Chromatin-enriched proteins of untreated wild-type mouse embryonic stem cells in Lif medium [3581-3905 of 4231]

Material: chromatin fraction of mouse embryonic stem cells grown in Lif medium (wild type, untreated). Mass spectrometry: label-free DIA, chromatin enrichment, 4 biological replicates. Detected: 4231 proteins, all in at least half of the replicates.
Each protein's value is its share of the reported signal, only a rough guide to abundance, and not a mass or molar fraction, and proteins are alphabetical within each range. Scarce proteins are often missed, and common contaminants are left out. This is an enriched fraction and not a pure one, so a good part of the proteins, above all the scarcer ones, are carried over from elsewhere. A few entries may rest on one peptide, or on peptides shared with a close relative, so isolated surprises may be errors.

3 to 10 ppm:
gene,protein,annotated in
1700030K09Rik,RIKEN cDNA 1700030K09 gene,
Aars2,"Alanine--tRNA ligase, mitochondrial",mitochondrion
Acad8,"Isobutyryl-CoA dehydrogenase, mitochondrial",mitochondrion
Adat1,tRNA-specific adenosine deaminase 1,
Agap1,"Arf-GAP with GTPase, ANK repeat and PH domain-containing protein 1",cytoplasm
Agap3,"Arf-GAP with GTPase, ANK repeat and PH domain-containing protein 3",cytoplasm
Aggf1,Angiogenic factor with G patch and FHA domains 1,cytoplasm and secreted
Aldh16a1,Aldehyde dehydrogenase family 16 member A1,
Aldh4a1,"Delta-1-pyrroline-5-carboxylate dehydrogenase, mitochondrial",mitochondrion
Ankzf1,tRNA endonuclease ANKZF1,cytoplasm
Arhgap22,Rho GTPase-activating protein 22,cytoplasm and nucleus
Arl2,ADP-ribosylation factor-like protein 2,mitochondrion and cytoplasm
Atad1,Outer mitochondrial transmembrane helix translocase,mitochondrion and peroxisome
Atg2b,Autophagy-related protein 2 homolog B,preautophagosomal structure membrane and lipid droplet
Atp6v1a,V-type proton ATPase catalytic subunit A,cytoplasm and cytosol
B3gnt7,"UDP-GlcNAc:betaGal beta-1,3-N-acetylglucosaminyltransferase 7",Golgi
Bach1,Transcription regulator protein BACH1,nucleus
Bag3,BAG family molecular chaperone regulator 3,nucleus and cytoplasm
Bcl2l13,Bcl-2-like protein 13,mitochondrion
Bdh1,"D-beta-hydroxybutyrate dehydrogenase, mitochondrial",mitochondrion
Blvra,Biliverdin reductase A,cytoplasm and cytosol
Bmal1,Basic helix-loop-helix ARNT-like protein 1,nucleus and cytoplasm
Brip1,Fanconi anemia group J protein homolog,nucleus and cytoplasm
Bud23,18S rRNA (guanine-N(7))-methyltransferase,nucleus and nucleoplasm
Capns1,Calpain small subunit 1,cytoplasm and cell membrane
Cbx8,Chromobox protein homolog 8,nucleus and chromosome
Cdc7,Cell division cycle 7-related protein kinase,nucleus
Cdk7,Cyclin-dependent kinase 7,nucleus and cytoplasm
Cenpx,Centromere protein X,nucleus and chromosome
Cep76,Centrosomal protein of 76 kDa,cytoplasm and cytoskeleton
Chchd2,Coiled-coil-helix-coiled-coil-helix domain-containing protein 2,nucleus and mitochondrion
Chkb,Choline/ethanolamine kinase,
Ciapin1,Anamorsin,cytoplasm and nucleus
Ckap4,Cytoskeleton-associated protein 4,endoplasmic reticulum and cell membrane
Cnot3,CCR4-NOT transcription complex subunit 3,nucleus and cytoplasm
Cnpy2,Protein canopy homolog 2,endoplasmic reticulum
Cog5,Conserved oligomeric Golgi complex subunit 5,cytoplasm and cytosol
Comtd1,Catechol O-methyltransferase domain-containing protein 1,membrane
Copz1,Coatomer subunit zeta-1,cytoplasm and Golgi
Cryzl1,Quinone oxidoreductase-like protein 1,early endosome
Ddx28,Probable ATP-dependent RNA helicase DDX28,nucleus and mitochondrion
Ddx4,ATP-dependent RNA helicase DDX4,cytoplasm and perinuclear region
Denr,Density-regulated protein,cytoplasm
Dlst,"Dihydrolipoyllysine-residue succinyltransferase component of 2-oxoglutarate dehydrogenase complex, mitochondrial",mitochondrion and nucleus
Dr1,Protein Dr1,nucleus
Dtx2,Probable E3 ubiquitin-protein ligase DTX2,cytoplasm and nucleus
Dynlt1,Dynein light chain Tctex-type 1,Golgi and cytoplasm
Ecsit,"Evolutionarily conserved signaling intermediate in Toll pathway, mitochondrial",cytoplasm and nucleus
Edrf1,Erythroid differentiation-related factor 1,nucleus
Efr3a,Protein EFR3 homolog A,cell membrane and cytoplasm
Eif2b5,Translation initiation factor eIF2B subunit epsilon,cytoplasm and cytosol
Emc1,ER membrane protein complex subunit 1,endoplasmic reticulum
Emc8,ER membrane protein complex subunit 8,endoplasmic reticulum
Erlin1,Erlin-1,endoplasmic reticulum
Esrra,Steroid hormone receptor ERR1,nucleus and cytoplasm
Faap20,Fanconi anemia core complex-associated protein 20,nucleus and chromosome
Fgf13,Fibroblast growth factor 13,cell projection and filopodium
Fhip1b,FHF complex subunit HOOK-interacting protein 1B,
Frmd8,FERM domain-containing protein 8,cytoplasm and cytosol
Fzr1,Fizzy-related protein homolog,
Gas2,Growth arrest specific 2,
Gdf1,Embryonic growth/differentiation factor 1,secreted
Gdpgp1,GDP-D-glucose phosphorylase 1,cytoplasm
Gfpt2,Glutamine--fructose-6-phosphate aminotransferase [isomerizing] 2,
Gigyf2,GRB10-interacting GYF protein 2,
Gli1,Zinc finger protein GLI1,cytoplasm and nucleus
Gm14410,Predicted gene 14410,
Gnpat,Dihydroxyacetone phosphate acyltransferase,peroxisome
Got1,"Aspartate aminotransferase, cytoplasmic",cytoplasm
Gsr,"Glutathione reductase, mitochondrial",mitochondrion and cytoplasm
Guf1,"Translation factor Guf1, mitochondrial",mitochondrion
Heatr6,HEAT repeat-containing protein 6,
Hsd17b2,Hydroxysteroid (17-beta) dehydrogenase 2,
Hsf2,Heat shock factor protein 2,cytoplasm and nucleus
Hunk,Hormonally up-regulated neu tumor-associated kinase,
Ing3,Inhibitor of growth protein 3,nucleus
Itpka,Inositol-trisphosphate 3-kinase A,cytoplasm and cytoskeleton
Khdrbs3,"KH domain-containing, RNA-binding, signal transduction-associated protein 3",nucleus
Kif16b,Kinesin-like protein KIF16B,cytoplasm and cytoskeleton
Lama5,Laminin subunit alpha-5,secreted and extracellular space
Lin54,Protein lin-54 homolog,nucleus
Lsm6,U6 snRNA-associated Sm-like protein LSm6,cytoplasm and nucleus
Lzts2,Leucine zipper putative tumor suppressor 2,cytoplasm and cytoskeleton
Maco1,Macoilin,rough endoplasmic reticulum membrane and nucleus
Med13,Mediator of RNA polymerase II transcription subunit 13,nucleus
Meioc,Meiosis-specific coiled-coil domain-containing protein MEIOC,cytoplasm and nucleus
Mlec,Malectin,endoplasmic reticulum
Mllt3,Protein AF-9,nucleus and chromosome
Mnd1,Meiotic nuclear division protein 1 homolog,nucleus
Mrpl2,Large ribosomal subunit protein uL2m,mitochondrion
Mrpl50,Large ribosomal subunit protein mL50,mitochondrion
Mrpl9,Large ribosomal subunit protein bL9m,mitochondrion
Mrps18b,Small ribosomal subunit protein mS40,mitochondrion
Msantd4,Myb/SANT-like DNA-binding domain-containing protein 4,
Mtmr2,"Phosphatidylinositol-3,5-bisphosphate 3-phosphatase MTMR2",cytoplasm and early endosome membrane
Mutyh,Adenine DNA glycosylase,nucleus and mitochondrion
Myo9a,Unconventional myosin-IXa,membrane and cytoplasm
Naa30,N-alpha-acetyltransferase 30,cytoplasm and nucleus
Natd1,Protein NATD1,
Ncdn,Neurochondrin,cytoplasm and cytosol
Nedd1,Protein NEDD1,cytoplasm and cytoskeleton
Nedd4l,E3 ubiquitin-protein ligase NEDD4-like,cytoplasm and Golgi
Nek2,Serine/threonine-protein kinase Nek2,nucleus and nucleolus
Nelfe,Negative elongation factor E,nucleus and chromosome
Ngrn,Neugrin,nucleus and secreted
Nln,"Neurolysin, mitochondrial",mitochondrion and cytoplasm
Nmnat1,Nicotinamide/nicotinic acid mononucleotide adenylyltransferase 1,nucleus and cytoplasm
Noa1,Nitric oxide-associated protein 1,mitochondrion
Nudcd1,NudC domain-containing protein 1,cytoplasm and nucleus
Ostc,Oligosaccharyltransferase complex subunit OSTC,endoplasmic reticulum and membrane
Ovol2,Transcription factor Ovo-like 2,nucleus
Paat,ATPase PAAT,cytoplasm and mitochondrion
Pacs1,Phosphofurin acidic cluster sorting protein 1,Golgi
Pcbp3,Poly(rC)-binding protein 3,cytoplasm
Pdhx,"Pyruvate dehydrogenase protein X component, mitochondrial",mitochondrion
Pebp1,Phosphatidylethanolamine-binding protein 1,cytoplasm
Phf11,PHD finger protein 11,nucleus
Phf23,PHD finger protein 23,nucleus and cytoplasm
Pick1,PRKCA-binding protein,cytoplasm and perinuclear region
Pip4p2,"Type 2 phosphatidylinositol 4,5-bisphosphate 4-phosphatase",late endosome membrane and lysosome
Pisd,"Phosphatidylserine decarboxylase proenzyme, mitochondrial",mitochondrion and cytoplasm
Pkn2,Serine/threonine-protein kinase N2,cytoplasm and nucleus
Plekha1,Pleckstrin homology domain-containing family A member 1,cytoplasm and cell membrane
Poc5,Centrosomal protein POC5,cytoplasm and cytoskeleton
Ppme1,Protein phosphatase methylesterase 1,
Pramel41,PRAME like 41,
Prep,Prolyl endopeptidase,cytoplasm
Prkar1a,cAMP-dependent protein kinase type I-alpha regulatory subunit,cell membrane
Psmd9,26S proteasome non-ATPase regulatory subunit 9,
Ptpn6,Tyrosine-protein phosphatase non-receptor type 6,cytoplasm and nucleus
Ptrh2,"Peptidyl-tRNA hydrolase 2, mitochondrial",mitochondrion
Rab3gap2,Rab3 GTPase-activating protein non-catalytic subunit,cytoplasm and endoplasmic reticulum
Rad54b,DNA repair and recombination protein RAD54B,nucleus
Ranbp9,Ran-binding protein 9,cytoplasm and cell membrane
Recql,ATP-dependent DNA helicase Q1,nucleus
Recql4,ATP-dependent DNA helicase Q4,cytoplasm and nucleus
Rheb,GTP-binding protein Rheb,endomembrane system and lysosome
Ring1,E3 ubiquitin-protein ligase RING1,nucleus
Rnf216,E3 ubiquitin-protein ligase RNF216,cytoplasm and cytoplasmic vesicle
Rwdd4,RWD domain-containing protein 4,
Sap25,Sin3 associated polypeptide,
Sec23a,Protein transport protein Sec23A,cytoplasmic vesicle and copii-coated vesicle membrane
Sec23ip,SEC23-interacting protein,cytoplasmic vesicle and copii-coated vesicle membrane
Sec61a2,Protein transport protein Sec61 subunit alpha isoform 2,endoplasmic reticulum
Sestd1,SEC14 domain and spectrin repeat-containing protein 1,
Sh3bp4,SH3 domain-binding protein 4,membrane and clathrin-coated pit
Slc16a3,Monocarboxylate transporter 4,cell membrane and basolateral cell membrane
Slc27a2,Long-chain fatty acid transport protein 2,endoplasmic reticulum and peroxisome
Slfn9,Schlafen family member 9,cytoplasm
Slx4ip,Protein SLX4IP,
Soat1,Sterol O-acyltransferase 1,endoplasmic reticulum
Spag5,Sperm-associated antigen 5,cytoplasm and cytoskeleton
Ss18l2,SS18-like protein 2,
Stag3,Cohesin subunit SA-3,nucleus and chromosome
Stard7,"StAR-related lipid transfer protein 7, mitochondrial",mitochondrion
Stat2,Signal transducer and activator of transcription 2,cytoplasm and nucleus
Stk24,Serine/threonine-protein kinase 24,cytoplasm and nucleus
Swi5,DNA repair protein SWI5 homolog,nucleus
Taf13,Transcription initiation factor TFIID subunit 13,nucleus
Tanc2,Protein TANC2,cell projection and dendritic spine
Tbck,TBC domain-containing protein kinase-like protein,cytoplasm and cytoskeleton
Tbpl1,TATA box-binding protein-like 1,cytoplasm and nucleus
Tdrd12,Putative ATP-dependent RNA helicase TDRD12,
Tex9,Testis-expressed protein 9,cytoplasm and cytoskeleton
Tlk2,Serine/threonine-protein kinase tousled-like 2,nucleus and nucleoplasm
Tmem19,Transmembrane protein 19,membrane
Tsn,Translin,cytoplasm and nucleus
Tut4,Terminal uridylyltransferase 4,nucleus and cytoplasm
Ube2o,(E3-independent) E2 ubiquitin-conjugating enzyme UBE2O,cytoplasm and nucleus
Uchl1,Ubiquitin carboxyl-terminal hydrolase isozyme L1,cytoplasm and endoplasmic reticulum
Uty,Histone demethylase UTY,nucleus
Wdfy1,WD repeat and FYVE domain-containing protein 1,early endosome
Yap1,Transcriptional coactivator YAP1,cytoplasm and nucleus
Zbtb8os,Protein archease,
Zc3h8,Zinc finger CCCH domain-containing protein 8,nucleus
Zcchc3,Zinc finger CCHC domain-containing protein 3,cytoplasm
Zfp362,Zinc finger protein 362,
Zfp788,Zinc finger protein 788,
Zfpl1,Zinc finger protein-like 1,Golgi
Zswim1,Zinc finger SWIM domain-containing protein 1,
Zxdc,Zinc finger protein ZXDC,nucleus

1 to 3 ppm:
gene name,protein name,annotated in
Acaa2,"3-ketoacyl-CoA thiolase, mitochondrial",mitochondrion
Acp1,Low molecular weight phosphotyrosine protein phosphatase,cytoplasm
Aldh6a1,"Methylmalonate-semialdehyde/malonate-semialdehyde dehydrogenase [acylating], mitochondrial",mitochondrion
Ammecr1l/Ammecr1,AMMECR1-like protein,
Ankrd13a,Ankyrin repeat domain-containing protein 13A,cell membrane and late endosome
Apc,Adenomatous polyposis coli protein,cell junction and adherens junction
Arap1,"Arf-GAP with Rho-GAP domain, ANK repeat and PH domain-containing protein 1",cytoplasm and Golgi
Arb2a,Cotranscriptional regulator ARB2A,nucleus and cytoplasm
Arhgef18,Rho guanine nucleotide exchange factor 18,cytoplasm and cytoskeleton
Arpc3,Actin-related protein 2/3 complex subunit 3,cytoplasm and cytoskeleton
Ascc2,Activating signal cointegrator 1 complex subunit 2,nucleus
Asnsd1,Asparagine synthetase domain-containing protein 1,
Ate1,Arginyl-tRNA--protein transferase 1,nucleus and cytoplasm
Atf6b,Cyclic AMP-dependent transcription factor ATF-6 beta,endoplasmic reticulum and nucleus
Bahd1,Bromo adjacent homology domain-containing 1 protein,nucleus and chromosome
Brat1,Integrator complex assembly factor BRAT1,nucleus and cytoplasm
Brcc3,Lys-63-specific deubiquitinase BRCC36,nucleus and cytoplasm
Camsap1,Calmodulin-regulated spectrin-associated protein 1,cytoplasm and cytoskeleton
Capn1,Calpain-1 catalytic subunit,cytoplasm and cell membrane
Cbx4,E3 SUMO-protein ligase CBX4,nucleus
Ccdc127,Coiled-coil domain-containing protein 127,
Ccs,Copper chaperone for superoxide dismutase,cytoplasm
Cd40lg,CD40 ligand,cell membrane and cell surface
Cdc123,Translation initiation factor eIF2 assembly protein,cytoplasm
Cep350,Centrosome-associated protein 350,cytoplasm and cytoskeleton
Cep83,Centrosomal protein of 83 kDa,cytoplasm and cytoskeleton
Cetn2,Centrin-2,cytoplasm and cytoskeleton
Cox4i1,"Cytochrome c oxidase subunit 4 isoform 1, mitochondrial",mitochondrion
Crlf3,Cytokine receptor-like factor 3,cytoplasm
Csgalnact2,Chondroitin sulfate N-acetylgalactosaminyltransferase 2,Golgi
Dctn4,Dynactin subunit 4,cytoplasm and cytoskeleton
Ddx11,ATP-dependent DNA helicase DDX11,nucleus and nucleolus
Dhrs1,Dehydrogenase/reductase SDR family member 1,endoplasmic reticulum
Dlgap4,Disks large-associated protein 4,membrane
Donson,Protein downstream neighbor of Son,nucleus
Dph1,2-(3-amino-3-carboxypropyl)histidine synthase subunit 1,nucleus and cytoplasm
Dync1i2,Cytoplasmic dynein 1 intermediate chain 2,cytoplasm and cytoskeleton
Eif4e2,Eukaryotic translation initiation factor 4E type 2,cytoplasm and p-body
Eipr1,EARP and GARP complex-interacting protein 1,Golgi
Elavl4,ELAV-like protein 4,cytoplasm and perikaryon
Elof1,Transcription elongation factor 1 homolog,nucleus and chromosome
Enkd1,Enkurin domain-containing protein 1,cytoplasm and cytoskeleton
Erf,ETS domain-containing transcription factor ERF,nucleus
Erp44,Endoplasmic reticulum resident protein 44,endoplasmic reticulum
Exoc3l2,Exocyst complex component 3-like 2,
Fads1,Acyl-CoA (8-3)-desaturase,endoplasmic reticulum and mitochondrion
Fbxo46,F-box only protein 46,
Fbxw9,F-box/WD repeat-containing protein 9,
Fkbp2,Peptidyl-prolyl cis-trans isomerase FKBP2,endoplasmic reticulum
Flot2,Flotillin-2,cell membrane and membrane
Gale,UDP-glucose 4-epimerase,
Garre1,Granule associated Rac and RHOG effector 1,
Gfm2,"Ribosome-releasing factor 2, mitochondrial",mitochondrion
Gpc4,Glypican-4,cell membrane and secreted
Grip1,Glutamate receptor-interacting protein 1,membrane and cytoplasmic vesicle
Harbi1,Putative nuclease HARBI1,nucleus and cytoplasm
Hck,Tyrosine-protein kinase HCK,cytoplasmic vesicle and secretory vesicle
Hook1,Protein Hook homolog 1,cytoplasm and cytoskeleton
Hrob,Homologous recombination OB-fold protein,nucleus and chromosome
Iap,IgE-binding protein,
Ift140,Intraflagellar transport protein 140 homolog,cytoplasm and cytoskeleton
Ireb2,Iron-responsive element-binding protein 2,cytoplasm
Kbtbd8,Kelch repeat and BTB domain-containing protein 8,cytoplasm and cytoskeleton
Kif7,Kinesin-like protein KIF7,cell projection and cilium
Lasp1,LIM and SH3 domain protein 1,cytoplasm and cell cortex
Lias,"Lipoyl synthase, mitochondrial",mitochondrion
Lmtk2,Serine/threonine-protein kinase LMTK2,membrane
Me2,"NAD-dependent malic enzyme, mitochondrial",mitochondrion
Med30,Mediator of RNA polymerase II transcription subunit 30,nucleus
Mia3,Transport and Golgi organization protein 1 homolog,endoplasmic reticulum
Mib1,E3 ubiquitin-protein ligase MIB1,cytoplasm and cytoskeleton
Mrpl19,Large ribosomal subunit protein bL19m,mitochondrion
Mrps2,Small ribosomal subunit protein uS2m,mitochondrion
Mtco2,Cytochrome c oxidase subunit 2,mitochondrion
Myof,Myoferlin,cell membrane and nucleus
Mysm1,Deubiquitinase MYSM1,nucleus and cytoplasm
Nf2,Merlin,cell membrane and cell projection
Nphs2,Podocin,membrane
Nrbp1,Nuclear receptor-binding protein,cytoplasm and cell cortex
Nsrp1,Nuclear speckle splicing regulatory protein 1,nucleus
Nub1,NEDD8 ultimate buster 1,nucleus
Nudt21,Cleavage and polyadenylation specificity factor subunit 5,nucleus and cytoplasm
Nudt9,"ADP-ribose pyrophosphatase, mitochondrial",mitochondrion
Opa1,"Dynamin-like GTPase OPA1, mitochondrial",mitochondrion
Pak4,Serine/threonine-protein kinase PAK 4,cytoplasm
Pan2,PAN2-PAN3 deadenylation complex catalytic subunit Pan2,cytoplasm and p-body
Pdcd6,Programmed cell death protein 6,endoplasmic reticulum and cytoplasmic vesicle
Pdcl3,Phosducin-like protein 3,cytoplasm and perinuclear region
Pdzd11,PDZ domain-containing protein 11,cytoplasm and cell junction
Pex6,Peroxisomal ATPase PEX6,cytoplasm and cytosol
Phpt1,14 kDa phosphohistidine phosphatase,cytoplasm
Pias3,E3 SUMO-protein ligase PIAS3,cytoplasm and nucleus
Pigk,GPI-anchor transamidase,endoplasmic reticulum
Pkn1,Serine/threonine-protein kinase N1,cytoplasm and nucleus
Plekha2,Pleckstrin homology domain-containing family A member 2,cytoplasm and cell membrane
Polg,DNA polymerase subunit gamma-1,mitochondrion
Pprc1,Peroxisome proliferator-activated receptor gamma coactivator-related protein 1,nucleus
Pramel7,Preferentially expressed antigen in melanoma-like protein 7,
Prdm5,PR domain zinc finger protein 5,nucleus
Prkx,cAMP-dependent protein kinase catalytic subunit PRKX,cytoplasm and nucleus
Prmt7,Protein arginine N-methyltransferase 7,cytoplasm and cytosol
Psmg1,Proteasome assembly chaperone 1,cytoplasm and endoplasmic reticulum
Ptprf,Receptor-type tyrosine-protein phosphatase F,membrane
Pusl1,tRNA pseudouridine synthase-like 1,
Rab9a,Ras-related protein Rab-9A,cell membrane and endoplasmic reticulum
Rdh11,Retinol dehydrogenase 11,endoplasmic reticulum
Rgs12,Regulator of G-protein signaling 12,nucleus and cytoplasm
Rnf114,E3 ubiquitin-protein ligase RNF114,cytoplasm and nucleus
Rnf126,E3 ubiquitin-protein ligase RNF126,cytoplasm and nucleus
Rnf25,E3 ubiquitin-protein ligase RNF25,cytoplasm
rp9,Retinitis pigmentosa 9 protein homolog,nucleus
Rwdd1,RWD domain-containing protein 1,
Sac3d1,SAC3 domain-containing protein 1,cytoplasm and cytoskeleton
Sdf4,45 kDa calcium-binding protein,Golgi
Sdr9c7,Short-chain dehydrogenase/reductase family 9C member 7,cytoplasm
Sec24a,Protein transport protein Sec24A,cytoplasmic vesicle and copii-coated vesicle membrane
Shkbp1,SH3KBP1-binding protein 1,lysosome
Slc25a17,Peroxisomal membrane protein PMP34,cytoplasm and peroxisome
Slc35b1,Solute carrier family 35 member B1,endoplasmic reticulum
Smyd3,Histone-lysine N-methyltransferase SMYD3,cytoplasm and nucleus
Spc25,Kinetochore protein Spc25,nucleus and chromosome
Stoml2,"Stomatin-like protein 2, mitochondrial",cell membrane and mitochondrion
Tagln2,Transgelin-2,
Tanc1,Protein TANC1,postsynaptic density
Tbc1d23,TBC1 domain family member 23,Golgi and cytoplasmic vesicle
Tbl2,Transducin beta-like protein 2,
Tcfl5,Tcfl5 protein,
Tk1,"Thymidine kinase, cytosolic",cytoplasm
Trpc2,Short transient receptor potential channel 2,membrane
Ttc27,Tetratricopeptide repeat protein 27,
Txlng,Gamma-taxilin,nucleus and cytoplasm
Ube2m,NEDD8-conjugating enzyme Ubc12,
Ublcp1,Ubiquitin-like domain-containing CTD phosphatase 1,nucleus
Ubr7,Putative E3 ubiquitin-protein ligase UBR7,
Uimc1,BRCA1-A complex subunit RAP80,nucleus
Utrn,Utrophin,
Xylt2,Xylosyltransferase 2,Golgi and secreted
Ybx2,Y box protein 2,
Zc3h4,Zinc finger CCCH domain-containing protein 4,chromosome
Zfp236,Zinc finger protein 236,
Zfp446,Zinc finger protein 446,
Zfp97,Zinc finger protein 97,
Znf787,Zinc finger protein 787,nucleus
Zng1,Zinc-regulated GTPase metalloprotein activator 1,nucleus